Title: Cell-surface glycoproteins of human MDA-MB-231 breast cancer cells (PBS-treated control)

MDA-MB-231 is a triple-negative human breast adenocarcinoma cell line that expresses high levels of EGFR. These cells were grown in heavy-isotope SILAC medium and treated with PBS for 48 hours as the control arm of an experiment testing a bispecific antibody that uses LDLR to drag EGFR into lysosomes for degradation. Glycoproteins on the intact cell surface were oxidized with periodate, tagged with biocytin hydrazide, pulled down on NeutrAvidin beads and identified against a database of human cell-surface proteins.

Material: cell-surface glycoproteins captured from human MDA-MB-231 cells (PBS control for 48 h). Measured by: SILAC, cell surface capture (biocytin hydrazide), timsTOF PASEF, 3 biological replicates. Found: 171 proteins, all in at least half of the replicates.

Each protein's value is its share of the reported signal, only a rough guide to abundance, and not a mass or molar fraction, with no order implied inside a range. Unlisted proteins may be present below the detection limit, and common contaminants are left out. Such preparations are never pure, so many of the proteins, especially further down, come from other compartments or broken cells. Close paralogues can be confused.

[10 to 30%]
  CD44 (CD44 antigen): annotated in: cell membrane and cell projection
  ITGB1 (Integrin beta-1): annotated in: cell membrane and cell projection

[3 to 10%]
  ATP1A1 (Sodium/potassium-transporting ATPase subunit alpha-1): annotated in: cell membrane and basolateral cell membrane
  ITGA3 (Integrin alpha-3): annotated in: cell membrane and cell projection
  ITGA6 (Integrin alpha-6): annotated in: cell membrane
  NT5E (5'-nucleotidase): annotated in: cell membrane
  SLC2A1 (Solute carrier family 2, facilitated glucose transporter member 1): annotated in: cell membrane and melanosome
  SLC3A2 (Amino acid transporter heavy chain SLC3A2): annotated in: apical cell membrane and cell membrane

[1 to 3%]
  ALCAM (CD166 antigen): annotated in: cell membrane and cell projection
  ATP1B3 (Sodium/potassium-transporting ATPase subunit beta-3): annotated in: apical cell membrane and basolateral cell membrane
  BSG (Basigin): annotated in: melanosome and cell membrane
  EGFR (Epidermal growth factor receptor): annotated in: cell membrane and endoplasmic reticulum
  EPHA2 (Ephrin type-A receptor 2): annotated in: cell membrane and cell projection
  F3 (Tissue factor): annotated in: membrane and secreted
  HLA-A (HLA class I histocompatibility antigen, A alpha chain): annotated in: cell membrane and endoplasmic reticulum
  ITGA2 (Integrin alpha-2): annotated in: membrane
  ITGB4 (Integrin beta-4): annotated in: cell membrane and cell junction
  PRNP (Major prion protein): annotated in: cell membrane and Golgi
  SLC1A5 (Neutral amino acid transporter B(0)): annotated in: cell membrane and melanosome

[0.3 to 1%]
  ADGRE5 (Adhesion G protein-coupled receptor E5): annotated in: cell membrane and secreted
  ATP1B1 (Sodium/potassium-transporting ATPase subunit beta-1): annotated in: cell membrane and apical cell membrane
  BST2 (Bone marrow stromal antigen 2): annotated in: Golgi and cell membrane
  CD151 (CD151 antigen): annotated in: cell membrane
  CD82 (CD82 antigen): annotated in: cell membrane and cytoplasmic vesicle
  CDCP1 (CUB domain-containing protein 1): annotated in: cell membrane and secreted
  DAG1 (Dystroglycan 1): annotated in: secreted and extracellular space
  ECE1 (Endothelin-converting enzyme 1): annotated in: cell membrane
  EMP3 (Epithelial membrane protein 3): annotated in: membrane
  ENPP1 (Ectonucleotide pyrophosphatase/phosphodiesterase family member 1): annotated in: cell membrane and basolateral cell membrane
  HLA-C (HLA class I histocompatibility antigen, C alpha chain): annotated in: cell membrane and endoplasmic reticulum
  ICAM1 (Intercellular adhesion molecule 1): annotated in: membrane
  ITGA5 (Integrin alpha-5): annotated in: cell membrane and cell junction
  LAMP2 (Lysosome-associated membrane glycoprotein 2): annotated in: lysosome and endosome membrane
  MELTF (Melanotransferrin): annotated in: cell membrane
  MYOF (Myoferlin): annotated in: cell membrane and nucleus
  NCSTN (Nicastrin): annotated in: membrane and cytoplasmic vesicle membrane
  NPTN (Neuroplastin): annotated in: cell membrane and postsynaptic density
  NRP1 (Neuropilin-1): annotated in: secreted and mitochondrion
  PLXNB2 (Plexin-B2): annotated in: cell membrane
  PODXL (Podocalyxin): annotated in: apical cell membrane and cell projection
  PTPRF (Receptor-type tyrosine-protein phosphatase F): annotated in: membrane
  RPN1 (Dolichyl-diphosphooligosaccharide--protein glycosyltransferase subunit 1): annotated in: endoplasmic reticulum and melanosome
  SLC2A3 (Solute carrier family 2, facilitated glucose transporter member 3): annotated in: cell membrane and perikaryon
  TACSTD2 (Tumor-associated calcium signal transducer 2): annotated in: membrane

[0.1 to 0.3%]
  ABCC1 (Multidrug resistance-associated protein 1): annotated in: cell membrane and basolateral cell membrane
  AXL (Tyrosine-protein kinase receptor UFO): annotated in: cell membrane
  CD46 (Membrane cofactor protein): annotated in: cytoplasmic vesicle and secretory vesicle
  CD47 (Leukocyte surface antigen CD47): annotated in: cell membrane
  CD55 (Complement decay-accelerating factor): annotated in: cell membrane and secreted
  CD58 (Lymphocyte function-associated antigen 3): annotated in: cell membrane
  CD59 (CD59 glycoprotein): annotated in: cell membrane and secreted
  CLDND1 (Claudin domain-containing protein 1): annotated in: cell junction and tight junction
  CSF1 (Macrophage colony-stimulating factor 1): annotated in: cell membrane and secreted
  DCBLD2 (Discoidin, CUB and LCCL domain-containing protein 2): annotated in: membrane
  DSG2 (Desmoglein-2): annotated in: cell membrane and cell junction
  EPHB2 (Ephrin type-B receptor 2): annotated in: cell membrane and cell projection
  GPRC5A (Retinoic acid-induced protein 3): annotated in: cell membrane and cytoplasmic vesicle membrane
  HLA-B (HLA class I histocompatibility antigen, B alpha chain): annotated in: cell membrane and endoplasmic reticulum
  ITGAV (Integrin alpha-V): annotated in: cell membrane and cell junction
  ITGB5 (Integrin beta-5): annotated in: cell membrane
  LDLR (Low-density lipoprotein receptor): annotated in: cell membrane and membrane
  MCAM (Cell surface glycoprotein MUC18): annotated in: membrane
  MMP14 (Matrix metalloproteinase-14): annotated in: cell membrane and melanosome
  MPZL1 (Myelin protein zero-like protein 1): annotated in: membrane
  NECTIN2 (Nectin-2): annotated in: cell membrane
  PTPRG (Receptor-type tyrosine-protein phosphatase gamma): annotated in: membrane
  PTPRJ (Receptor-type tyrosine-protein phosphatase eta): annotated in: cell membrane and cell projection
  PVR (Poliovirus receptor): annotated in: cell membrane and secreted
  SLC29A1 (Equilibrative nucleoside transporter 1): annotated in: basolateral cell membrane and apical cell membrane
  SLC30A1 (Proton-coupled zinc antiporter SLC30A1): annotated in: cell membrane and basolateral cell membrane
  SLC39A10 (Zinc transporter ZIP10): annotated in: cell membrane and apical cell membrane
  SLC7A1 (High affinity cationic amino acid transporter 1): annotated in: cell membrane
  SSR1 (Translocon-associated protein subunit alpha): annotated in: endoplasmic reticulum
  TM9SF3 (Transmembrane 9 superfamily member 3): annotated in: membrane
  TPBG (Trophoblast glycoprotein): annotated in: cell membrane

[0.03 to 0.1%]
  ABCC4 (ATP-binding cassette sub-family C member 4): annotated in: basolateral cell membrane and apical cell membrane
  ADAM10 (Disintegrin and metalloproteinase domain-containing protein 10): annotated in: cell membrane and Golgi
  ADAM17 (Disintegrin and metalloproteinase domain-containing protein 17): annotated in: cell membrane
  ADGRF5 (Adhesion G protein-coupled receptor F5): annotated in: cell membrane
  ANO6 (Anoctamin-6): annotated in: cell membrane
  ANTXR2 (Anthrax toxin receptor 2): annotated in: cell membrane and endoplasmic reticulum
  ATP2B4 (Plasma membrane calcium-transporting ATPase 4): annotated in: cell membrane and cell projection
  BTN2A1 (Butyrophilin subfamily 2 member A1): annotated in: membrane
  CCRL2 (C-C chemokine receptor-like 2): annotated in: cell membrane
  CD274 (Programmed cell death 1 ligand 1): annotated in: cell membrane and early endosome membrane
  CPD (Carboxypeptidase D): annotated in: cell membrane
  CSF2RA (Granulocyte-macrophage colony-stimulating factor receptor subunit alpha): annotated in: cell membrane and secreted
  CSPG4 (Chondroitin sulfate proteoglycan 4): annotated in: cell membrane and apical cell membrane
  EVI2B (Protein EVI2B): annotated in: membrane
  GGT3P (Putative glutathione hydrolase 3 proenzyme): annotated in: membrane
  GPC1 (Glypican-1): annotated in: cell membrane and endosome
  HLA-DRA (HLA class II histocompatibility antigen, DR alpha chain): annotated in: cell membrane and endoplasmic reticulum
  HLA-DRB1 (HLA class II histocompatibility antigen, DRB1 beta chain): annotated in: cell membrane and endoplasmic reticulum
  HM13 (Signal peptide peptidase): annotated in: endoplasmic reticulum and membrane
  L1CAM (Neural cell adhesion molecule L1): annotated in: cell membrane and cell projection
  LAMP1 (Lysosome-associated membrane glycoprotein 1): annotated in: lysosome and endosome membrane
  MET (Hepatocyte growth factor receptor): annotated in: membrane and secreted
  MUC1 (Mucin-1): annotated in: apical cell membrane and secreted
  PANX1 (Pannexin-1): annotated in: cell membrane and endoplasmic reticulum
  PLXNA1 (Plexin-A1): annotated in: cell membrane
  PTK7 (Inactive tyrosine-protein kinase 7): annotated in: membrane and cell junction
  PTPRA (Receptor-type tyrosine-protein phosphatase alpha): annotated in: cell membrane and cell junction
  QSOX2 (Sulfhydryl oxidase 2): annotated in: membrane and secreted
  SEMA7A (Semaphorin-7A): annotated in: cell membrane
  SLC12A2 (Solute carrier family 12 member 2): annotated in: basolateral cell membrane
  SLC1A4 (Neutral amino acid transporter A): annotated in: membrane and melanosome
  SLC44A2 (Choline transporter-like protein 2): annotated in: cell membrane and mitochondrion
  SLC4A7 (Sodium bicarbonate cotransporter 3): annotated in: basolateral cell membrane and apical cell membrane
  SLC7A5 (Large neutral amino acids transporter small subunit 1): annotated in: apical cell membrane and cell membrane
  STT3B (Dolichyl-diphosphooligosaccharide--protein glycosyltransferase subunit STT3B): annotated in: endoplasmic reticulum
  SYPL1 (Synaptophysin-like protein 1): annotated in: cytoplasmic vesicle membrane and melanosome
  TMX3 (Protein disulfide-isomerase TMX3): annotated in: endoplasmic reticulum

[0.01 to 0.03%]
  ABCC3 (ATP-binding cassette sub-family C member 3): annotated in: basolateral cell membrane and basal cell membrane
  ANTXR1 (Anthrax toxin receptor 1): annotated in: cell membrane and cell projection
  CD276 (CD276 antigen): annotated in: membrane
  CDH11 (Cadherin-11): annotated in: cell membrane
  CXADR (Coxsackievirus and adenovirus receptor): annotated in: cell membrane and basolateral cell membrane
  DPP4 (Dipeptidyl peptidase 4): annotated in: secreted and cell membrane
  EFNB2 (Ephrin-B2): annotated in: cell membrane and cell junction
  EPHB4 (Ephrin type-B receptor 4): annotated in: cell membrane
  ERBB2 (Receptor tyrosine-protein kinase erbB-2): annotated in: cell membrane and cell projection
  ESAM (Endothelial cell-selective adhesion molecule): annotated in: cell junction and adherens junction
  EVI2A (Protein EVI2A): annotated in: membrane
  IGF2R (Cation-independent mannose-6-phosphate receptor): annotated in: Golgi and endosome membrane
  IGSF8 (Immunoglobulin superfamily member 8): annotated in: cell membrane
  IL6ST (Interleukin-6 receptor subunit beta): annotated in: cell membrane and secreted
  ITGA1 (Integrin alpha-1): annotated in: membrane
  ITGB3 (Integrin beta-3): annotated in: cell membrane and cell projection
  KIRREL1 (Kin of IRRE-like protein 1): annotated in: cell membrane
  LAYN (Layilin): annotated in: membrane
  LMAN2 (Vesicular integral-membrane protein VIP36): annotated in: endoplasmic reticulum and Golgi
  LNPEP (Leucyl-cystinyl aminopeptidase): annotated in: cell membrane and secreted
  MICA (MHC class I polypeptide-related sequence A): annotated in: cell membrane and cytoplasm
  NECTIN3 (Nectin-3): annotated in: cell membrane and postsynaptic cell membrane
  NPC1 (NPC intracellular cholesterol transporter 1): annotated in: late endosome membrane and lysosome
  PIEZO1 (Piezo-type mechanosensitive ion channel component 1): annotated in: endoplasmic reticulum and cell membrane
  PROCR (Endothelial protein C receptor): annotated in: membrane
  SDC2 (Syndecan-2): annotated in: membrane
  SLC38A1 (Sodium-coupled neutral amino acid symporter 1): annotated in: cell membrane
  STIM1 (Stromal interaction molecule 1): annotated in: cell membrane and endoplasmic reticulum
  TNFRSF10A (Tumor necrosis factor receptor superfamily member 10A): annotated in: cell membrane and membrane raft
  TSPAN14 (Tetraspanin-14): annotated in: cell membrane
  ULBP3 (UL16-binding protein 3): annotated in: cell membrane

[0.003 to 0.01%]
  ABCG2 (Broad substrate specificity ATP-binding cassette transporter ABCG2): annotated in: cell membrane and apical cell membrane
  ADCY9 (Adenylate cyclase type 9): annotated in: cell membrane
  APP (Amyloid-beta precursor protein): annotated in: cell membrane and membrane
  ATP13A3 (Polyamine-transporting ATPase 13A3): annotated in: recycling endosome membrane and early endosome membrane
  ATP2B2 (Plasma membrane calcium-transporting ATPase 2): annotated in: cell membrane and synapse
  ATP2B3 (Plasma membrane calcium-transporting ATPase 3): annotated in: cell membrane and presynaptic cell membrane
  BTN2A2 (Butyrophilin subfamily 2 member A2): annotated in: membrane
  CA12 (Carbonic anhydrase 12): annotated in: membrane and cell membrane
  CNNM3 (Metal transporter CNNM3): annotated in: cell membrane
  CNNM4 (Metal transporter CNNM4): annotated in: cell membrane
  ERBB4 (Receptor tyrosine-protein kinase erbB-4): annotated in: cell membrane and nucleus
  GPC6 (Glypican-6): annotated in: cell membrane and secreted
  INSR (Insulin receptor): annotated in: cell membrane and late endosome
  MXRA8 (Matrix remodeling-associated protein 8): annotated in: cell membrane and cell junction
  PLXND1 (Plexin-D1): annotated in: cell membrane and cell projection
  PTPRK (Receptor-type tyrosine-protein phosphatase kappa): annotated in: cell junction and adherens junction
  PTPRM (Receptor-type tyrosine-protein phosphatase mu): annotated in: cell membrane
  ROR1 (Inactive tyrosine-protein kinase transmembrane receptor ROR1): annotated in: membrane and cell projection
  SDC1 (Syndecan-1): annotated in: membrane and secreted
  SLC12A7 (Solute carrier family 12 member 7): annotated in: cell membrane
  SLC26A6 (Solute carrier family 26 member 6): annotated in: cell membrane and apical cell membrane
  SLC5A6 (Sodium-dependent multivitamin transporter): annotated in: cell membrane and apical cell membrane
  SLC9A1 (Sodium/hydrogen exchanger 1): annotated in: cell membrane and basolateral cell membrane
  TLR2 (Toll-like receptor 2): annotated in: membrane and cytoplasmic vesicle
  TMED7 (Transmembrane emp24 domain-containing protein 7): annotated in: endoplasmic reticulum and Golgi

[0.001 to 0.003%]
  M6PR (Cation-dependent mannose-6-phosphate receptor): annotated in: lysosome
  NOTCH2 (Neurogenic locus notch homolog protein 2): annotated in: cell membrane and nucleus
  TMEM63C (Osmosensitive cation channel TMEM63C): annotated in: endoplasmic reticulum and cell membrane

ITGB1, CD44, the sodium/potassium pump subunit ATP1A1 and ITGA3 lead the list, followed by NT5E, nutrient transporters such as SLC3A2, SLC2A1 and SLC1A5, and further integrins (ITGA6, ITGA2), a typical profile for the surface of a mesenchymal-like carcinoma line. EGFR, the degrader's target, is readily captured. Values are each protein's share of the total captured signal, not absolute amounts. Because this is a glycan-based enrichment, ranks reflect capture efficiency as well as abundance, and some ER-resident glycoproteins such as RPN1 and SSR1 are also picked up.